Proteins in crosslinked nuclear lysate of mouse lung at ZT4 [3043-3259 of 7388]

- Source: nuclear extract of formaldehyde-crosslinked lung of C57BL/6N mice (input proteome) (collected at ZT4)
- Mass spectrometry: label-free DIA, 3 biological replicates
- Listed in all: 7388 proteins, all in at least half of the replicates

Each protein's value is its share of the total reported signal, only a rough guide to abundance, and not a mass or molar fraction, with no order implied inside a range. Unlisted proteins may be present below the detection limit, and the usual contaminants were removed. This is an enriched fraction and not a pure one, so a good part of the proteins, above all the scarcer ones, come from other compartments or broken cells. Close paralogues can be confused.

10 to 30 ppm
- 2200002D01Rik – RIKEN cDNA 2200002D01 gene
- Abcc3 – ATP-binding cassette sub-family C member 3	known location: basolateral cell membrane and basal cell membrane
- Abraxas2 – BRISC complex subunit Abraxas 2	known location: cytoplasm and nucleus
- Acad10 – Acyl-CoA dehydrogenase family member 10
- Acss2 – Acetyl-coenzyme A synthetase, cytoplasmic	known location: cytoplasm and cytosol
- Afm – Afamin	known location: secreted
- Aftph – Aftiphilin	known location: cytoplasm and perinuclear region
- Agk – Acylglycerol kinase, mitochondrial	known location: mitochondrion
- Agpat4 – 1-acyl-sn-glycerol-3-phosphate acyltransferase delta	known location: endoplasmic reticulum
- Aldh5a1 – Succinate-semialdehyde dehydrogenase, mitochondrial	known location: mitochondrion
- Apmap – Adipocyte plasma membrane-associated protein	known location: membrane
- Arfgap3 – ADP-ribosylation factor GTPase-activating protein 3	known location: cytoplasm and Golgi
- Arhgef17 – Rho guanine nucleotide exchange factor 17
- Arpp19 – cAMP-regulated phosphoprotein 19	known location: cytoplasm
- Arxes1/Arxes2 – Adipocyte-related X-chromosome expressed sequence 1	known location: endoplasmic reticulum
- Atp7b – Copper-transporting ATPase 2	known location: Golgi and late endosome
- Atxn10 – Ataxin-10	known location: cytoplasm and perinuclear region
- Brd2 – Bromodomain-containing protein 2	known location: nucleus and chromosome
- Bst1 – ADP-ribosyl cyclase/cyclic ADP-ribose hydrolase 2	known location: cell membrane
- Cars1 – Cysteine--tRNA ligase, cytoplasmic	known location: cytoplasm
- Cc2d1b – Coiled-coil and C2 domain-containing protein 1B	known location: nucleus
- Ccdc6 – Coiled-coil domain-containing protein 6	known location: cytoplasm and cytoskeleton
- Ccdc93 – Coiled-coil domain-containing protein 93	known location: early endosome
- Cd9 – CD9 antigen	known location: cell membrane and membrane
- Cdc42bpa – Serine/threonine-protein kinase MRCK alpha	known location: cytoplasm and cell projection
- Cdk13 – Cyclin-dependent kinase 13	known location: nucleus
- Cdk2ap1 – Cyclin-dependent kinase 2-associated protein 1	known location: nucleus and chromosome
- Cdkn2c – Cyclin-dependent kinase 4 inhibitor C
- Chi3l1 – Chitinase-3-like protein 1	known location: secreted and extracellular space
- Chtop – Chromatin target of PRMT1 protein	known location: nucleus and nucleolus
- Ciao2b – Cytosolic iron-sulfur assembly component 2B	known location: nucleus and cytoplasm
- Clasp2 – CLIP-associating protein 2	known location: cytoplasm and cytoskeleton
- Clec3b – Tetranectin	known location: secreted
- Clip2 – CAP-Gly domain-containing linker protein 2	known location: cytoplasm and cytoskeleton
- Cmc2 – COX assembly mitochondrial protein 2 homolog	known location: mitochondrion
- Cog5 – Conserved oligomeric Golgi complex subunit 5	known location: cytoplasm and cytosol
- Commd4 – COMM domain-containing protein 4	known location: cytoplasm and nucleus
- Cpsf1 – Cleavage and polyadenylation specificity factor subunit 1	known location: nucleus and nucleoplasm
- Ctdp1 – RNA polymerase II subunit A C-terminal domain phosphatase	known location: nucleus and cytoplasm
- Ctnnbl1 – Beta-catenin-like protein 1	known location: nucleus
- Cul2 – Cullin-2	known location: nucleus
- Cul4a – Cullin-4A
- Dcp1a – mRNA-decapping enzyme 1A	known location: cytoplasm and p-body
- Dcun1d1 – DCN1-like protein 1	known location: nucleus and cytoplasm
- Dcun1d2 – DCN1-like protein 2	known location: cytoplasm and nucleus
- Ddx23 – RNA helicase
- Dennd10 – DENN domain-containing protein 10	known location: late endosome
- Dgkz – Diacylglycerol kinase zeta	known location: nucleus and cytoplasm
- Dip2b – Disco-interacting protein 2 homolog B	known location: cell projection and dendrite
- Dipk2a – Divergent protein kinase domain 2A	known location: Golgi and cytoplasmic vesicle
- Dlg3 – Disks large homolog 3
- Dlgap4 – Disks large-associated protein 4	known location: membrane
- Drg1 – Developmentally-regulated GTP-binding protein 1	known location: nucleus and cytoplasm
- Dusp14 – Dual specificity protein phosphatase 14
- Dysf – Dysferlin	known location: cell membrane and sarcolemma
- Eef1e1 – Eukaryotic translation elongation factor 1 epsilon-1	known location: cytoplasm and nucleus
- Eif4g3 – Eukaryotic translation initiation factor 4 gamma 3
- F8a1 – 40-kDa huntingtin-associated protein	known location: cytoplasm and nucleus
- Fam32a – Protein FAM32A	known location: nucleus
- Fcsk – L-fucose kinase
- Fez2 – Fasciculation and elongation protein zeta-2
- Fhl2 – Four and a half LIM domains protein 2	known location: cytoplasm and nucleus
- Fkbp15 – FK506-binding protein 15	known location: cytoplasm and cell projection
- Fkbp2 – Peptidyl-prolyl cis-trans isomerase FKBP2	known location: endoplasmic reticulum
- Gcdh – Glutaryl-CoA dehydrogenase, mitochondrial	known location: mitochondrion
- Gde1 – Glycerophosphodiester phosphodiesterase 1	known location: cell membrane and cytoplasmic vesicle membrane
- Golga3 – Golgin subfamily A member 3	known location: cytoplasm and Golgi
- Gosr2 – Golgi SNAP receptor complex member 2	known location: Golgi and endoplasmic reticulum
- Gpm6a – Neuronal membrane glycoprotein M6-a	known location: cell membrane and cell projection
- Grsf1 – G-rich sequence factor 1	known location: mitochondrion
- Gtf2h3 – General transcription factor IIH subunit 3	known location: nucleus
- Hectd1 – E3 ubiquitin-protein ligase HECTD1
- Helz – Probable helicase with zinc finger domain	known location: nucleus
- Hexim1 – Protein HEXIM1	known location: nucleus and cytoplasm
- Hmg20a – High mobility group protein 20A	known location: nucleus
- Ik – Protein Red	known location: nucleus and nucleoplasm
- Il3ra – Interleukin-3 receptor subunit alpha	known location: cell membrane and endomembrane system
- Isoc2a – Isochorismatase domain-containing protein 2A	known location: cytoplasm and nucleus
- Ist1 – IST1 homolog	known location: cytoplasmic vesicle and cytoplasm
- Kctd9 – BTB/POZ domain-containing protein KCTD9
- Lamtor4 – Ragulator complex protein LAMTOR4	known location: lysosome
- Lcmt1 – Isoform of A2RTH5, Leucine carboxyl methyltransferase 1
- Luc7l – Putative RNA-binding protein Luc7-like 1
- Map1s – Microtubule-associated protein 1S	known location: nucleus and cytoplasm
- Mapk12 – Mitogen-activated protein kinase 12	known location: cytoplasm and nucleus
- Mark2 – Serine/threonine-protein kinase MARK2	known location: cell membrane and lateral cell membrane
- Mcf2l – Guanine nucleotide exchange factor DBS	known location: cytoplasm and cell membrane
- Mcm5 – DNA replication licensing factor MCM5	known location: nucleus and chromosome
- Med9 – Mediator of RNA polymerase II transcription subunit 9	known location: nucleus
- Mgl2 – Macrophage galactose N-acetyl-galactosamine specific lectin 2
- Mix23 – Protein MIX23
- Mlycd – Malonyl-CoA decarboxylase, mitochondrial	known location: cytoplasm and mitochondrion
- Morf4l1 – Mortality factor 4-like protein 1	known location: nucleus
- Mpig6b – Megakaryocyte and platelet inhibitory receptor G6b	known location: cell membrane
- Mrps22 – Small ribosomal subunit protein mS22	known location: mitochondrion
- Mrps7 – Small ribosomal subunit protein uS7m	known location: mitochondrion
- Mtatp8 – ATP synthase F(0) complex subunit 8	known location: mitochondrion
- Mthfd1l – Monofunctional C1-tetrahydrofolate synthase, mitochondrial	known location: mitochondrion
- Mtor – Serine/threonine-protein kinase mTOR	known location: lysosome and endoplasmic reticulum
- Mxra7 – Matrix-remodeling-associated protein 7	known location: membrane
- Mybpc2 – Myosin-binding protein C, fast-type
- Nbea – Neurobeachin	known location: membrane and endomembrane system
- Ndel1 – Nuclear distribution protein nudE-like 1	known location: cytoplasm and cytoskeleton
- Ndrg3 – Protein NDRG3
- Ndufaf4 – NADH dehydrogenase [ubiquinone] 1 alpha subcomplex assembly factor 4	known location: mitochondrion and membrane
- Nek7 – Serine/threonine-protein kinase Nek7	known location: nucleus and cytoplasm
- Nfib – Nuclear factor 1 B-type	known location: nucleus
- Nfkb2 – Nuclear factor NF-kappa-B p100 subunit	known location: nucleus and cytoplasm
- Nubpl – Iron-sulfur cluster transfer protein NUBPL	known location: mitochondrion
- Nup210 – Nuclear pore membrane glycoprotein 210	known location: nucleus and nuclear pore complex
- Nup58 – Nucleoporin p58/p45	known location: nucleus and nuclear pore complex
- Nup98 – Nuclear pore complex protein Nup98-Nup96	known location: nucleus and nuclear pore complex
- Ocrl – Inositol polyphosphate 5-phosphatase OCRL	known location: cytoplasmic vesicle and phagosome membrane
- Odr4 – Protein odr-4 homolog	known location: membrane
- Ogfr – Opioid growth factor receptor	known location: cytoplasm and nucleus
- Os9 – Protein OS-9	known location: endoplasmic reticulum
- Osbpl11 – Oxysterol-binding protein-related protein 11	known location: late endosome membrane and Golgi
- Osmr – Oncostatin-M-specific receptor subunit beta	known location: membrane
- Otud6b – Deubiquitinase OTUD6B
- Pcyox1 – Prenylcysteine oxidase 1	known location: lysosome
- Pde12 – 2',5'-phosphodiesterase 12	known location: mitochondrion
- Pdk2 – [Pyruvate dehydrogenase (acetyl-transferring)] kinase isozyme 2, mitochondrial	known location: mitochondrion
- Pgm1 – Phosphoglucomutase-1	known location: cytoplasm
- Pigt – GPI-anchor transamidase component PIGT	known location: endoplasmic reticulum
- Pik3r1 – Phosphatidylinositol 3-kinase regulatory subunit alpha
- Pik3r4 – Phosphoinositide 3-kinase regulatory subunit 4	known location: late endosome and cytoplasmic vesicle
- Plcb1 – 1-phosphatidylinositol 4,5-bisphosphate phosphodiesterase beta-1	known location: nucleus and cytoplasm
- Pls1 – Plastin-1	known location: cytoplasm and cell projection
- Pof1b – Protein POF1B	known location: cell junction and tight junction
- Polr2i – DNA-directed RNA polymerase II subunit RPB9	known location: nucleus and nucleolus
- Polr2j – DNA-directed RNA polymerase II subunit RPB11	known location: nucleus
- Ppil1 – Peptidyl-prolyl cis-trans isomerase-like 1	known location: nucleus
- Ppp1cc – Serine/threonine-protein phosphatase PP1-gamma catalytic subunit	known location: cytoplasm and nucleus
- Prkab1 – 5'-AMP-activated protein kinase subunit beta-1
- Prkag1 – 5'-AMP-activated protein kinase subunit gamma-1
- Prkcz – Protein kinase C zeta type	known location: cytoplasm and endosome
- Prpsap2 – Phosphoribosyl pyrophosphate synthase-associated protein 2
- Psme3 – Proteasome activator complex subunit 3	known location: nucleus and cytoplasm
- Psph – Phosphoserine phosphatase	known location: cytoplasm and cytosol
- Ptpre – Receptor-type tyrosine-protein phosphatase epsilon	known location: cell membrane and cytoplasm
- Q8C3W1 – Uncharacterized protein C1orf198 homolog	known location: cytoplasm
- Rab3gap1 – Rab3 GTPase-activating protein catalytic subunit	known location: cytoplasm and endoplasmic reticulum
- Rab3gap2 – Rab3 GTPase-activating protein non-catalytic subunit	known location: cytoplasm and endoplasmic reticulum
- Rabgap1l – Rab GTPase-activating protein 1-like	known location: early endosome and Golgi
- Rap2c – Ras-related protein Rap-2c	known location: cytoplasm and recycling endosome membrane
- Rassf8 – Ras association domain-containing protein 8
- Rbmxl1 – RNA binding motif protein, X-linked-like-1	known location: nucleus
- Rhbdf2 – Inactive rhomboid protein 2	known location: endoplasmic reticulum
- Rmnd5a – E3 ubiquitin-protein ligase RMND5A	known location: nucleus and nucleoplasm
- Saraf – Store-operated calcium entry-associated regulatory factor	known location: endoplasmic reticulum
- Sart1 – U4/U6.U5 tri-snRNP-associated protein 1	known location: nucleus
- Sart3 – Spliceosome associated factor 3, U4/U6 recycling protein	known location: nucleus and nucleoplasm
- Sbf1 – Myotubularin-related protein 5	known location: cytoplasm and perinuclear region
- Sdhc – Succinate dehydrogenase cytochrome b560 subunit, mitochondrial	known location: mitochondrion
- Sec16a – Protein transport protein Sec16A	known location: endoplasmic reticulum and Golgi
- Selenot – Thioredoxin reductase-like selenoprotein T	known location: endoplasmic reticulum
- Sephs2 – Selenide, water dikinase 2
- Sepsecs – O-phosphoseryl-tRNA(Sec) selenium transferase	known location: cytoplasm
- Serhl – Serine hydrolase-like protein	known location: cytoplasm and perinuclear region
- Sestd1 – SEC14 domain and spectrin repeat-containing protein 1
- Sfxn3 – Sideroflexin-3	known location: mitochondrion
- Sgce – Epsilon-sarcoglycan	known location: cell membrane and sarcolemma
- Sgpl1 – Sphingosine-1-phosphate lyase 1	known location: endoplasmic reticulum
- Shoc2 – Leucine-rich repeat protein SHOC-2	known location: cytoplasm and nucleus
- Shroom2 – Protein Shroom2	known location: apical cell membrane and cell junction
- Sirt5 – NAD-dependent protein deacylase sirtuin-5, mitochondrial	known location: mitochondrion and cytoplasm
- Slc12a4 – Solute carrier family 12 member 4	known location: cell membrane
- Slc27a1 – Long-chain fatty acid transport protein 1	known location: cell membrane and mitochondrion
- Slc39a4 – Zinc transporter ZIP4	known location: cell membrane and recycling endosome membrane
- Slc3a2 – Amino acid transporter heavy chain SLC3A2	known location: apical cell membrane and cell membrane
- Smarcb1 – SWI/SNF-related matrix-associated actin-dependent regulator of chromatin subfamily B member 1	known location: nucleus
- Smchd1 – Structural maintenance of chromosomes flexible hinge domain-containing protein 1	known location: chromosome
- Smtnl2 – Smoothelin-like protein 2
- Smurf2 – E3 ubiquitin-protein ligase SMURF2	known location: nucleus and cytoplasm
- Snta1 – Alpha-1-syntrophin	known location: cell membrane and sarcolemma
- Spart – Spartin	known location: cytoplasm and midbody
- Spock2 – Testican-2	known location: secreted and extracellular space
- Srpra – Signal recognition particle receptor subunit alpha	known location: endoplasmic reticulum
- Srsf4 – Serine/arginine-rich splicing factor 4	known location: nucleus
- Stag2 – Cohesin subunit SA-2	known location: nucleus and chromosome
- Stam2 – Signal transducing adapter molecule 2	known location: cytoplasm and early endosome membrane
- Stard8 – StAR-related lipid transfer protein 8	known location: cell junction and focal adhesion
- Stau1 – Double-stranded RNA-binding protein Staufen homolog 1	known location: cytoplasm and rough endoplasmic reticulum
- Stx5 – Syntaxin-5	known location: endoplasmic reticulum and Golgi
- Sult1d1 – Sulfotransferase 1 family member D1	known location: cytoplasm
- Suox – Sulfite oxidase, mitochondrial	known location: mitochondrion
- Tbc1d15 – TBC1 domain family member 15	known location: cytoplasm
- Tcea1 – Transcription elongation factor A protein 1	known location: nucleus
- Thbs3 – Thrombospondin-3
- Them6 – Protein THEM6	known location: secreted
- Thoc1 – THO complex subunit 1	known location: nucleus and nucleoplasm
- Tinag – Tubulo-interstitial nephritis antigen
- Tmem109 – Voltage-gated monoatomic cation channel TMEM109	known location: nucleus and endoplasmic reticulum
- Tmem176b – Transmembrane protein 176B	known location: nucleus
- Tmem214 – Transmembrane protein 214	known location: endoplasmic reticulum
- Tmtc3 – Protein O-mannosyl-transferase TMTC3	known location: membrane and endoplasmic reticulum
- Tnpo2 – Transportin-2	known location: cytoplasm and nucleus
- Tomm34 – Mitochondrial import receptor subunit TOM34	known location: cytoplasm and mitochondrion
- Tppp – Tubulin polymerization-promoting protein	known location: Golgi and cytoplasm
- Trappc13 – Trafficking protein particle complex subunit 13
- Trnt1 – CCA tRNA nucleotidyltransferase 1, mitochondrial	known location: mitochondrion and cytoplasm
- Ttc9c – Tetratricopeptide repeat protein 9C
- Tubg1 – Tubulin gamma-1 chain	known location: cytoplasm and cytoskeleton
- Ube2b – Ubiquitin-conjugating enzyme E2 B	known location: cell membrane and nucleus
- Ube2f – NEDD8-conjugating enzyme UBE2F
- Ublcp1 – Ubiquitin-like domain-containing CTD phosphatase 1	known location: nucleus
- Ufl1 – E3 UFM1-protein ligase 1	known location: endoplasmic reticulum and cytoplasm
- Upf2 – Regulator of nonsense transcripts 2	known location: cytoplasm and perinuclear region
- Upp1 – Uridine phosphorylase 1
- Uprt – Uracil phosphoribosyltransferase homolog	known location: cytoplasm and nucleus
- Uros – Uroporphyrinogen-III synthase	known location: cytoplasm and cytosol
- Vps28 – Vacuolar protein sorting-associated protein 28 homolog	known location: cell membrane and late endosome membrane
- Vps53 – Vacuolar protein sorting-associated protein 53 homolog	known location: Golgi and endosome membrane
- Wdfy3 – WD repeat and FYVE domain-containing protein 3	known location: nucleus and cytoplasm
- Wdr82 – WD repeat-containing protein 82	known location: nucleus and chromosome
- Yap1 – Transcriptional coactivator YAP1	known location: cytoplasm and nucleus
- Zfp185 – Isoform of Q62394, Zinc finger protein 185